**ALDH1B1 Aldehyde dehydrogenase 1 family member B1, Chlorocebus sabaeus**

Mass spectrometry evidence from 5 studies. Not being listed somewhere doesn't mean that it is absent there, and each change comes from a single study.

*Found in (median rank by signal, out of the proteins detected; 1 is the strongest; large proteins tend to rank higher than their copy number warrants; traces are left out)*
Vero E6 cells (Chlorocebus sabaeus with Severe acute respiratory syndrome coronavirus 2) | rank 1000 of 4300 (4 studies, 330 to 1600)
COS-7 cells | rank 2700 of 7900 (1 study)
Vero E6 cells | rank 2100 of 5100 (2 studies, 1800 to 2500)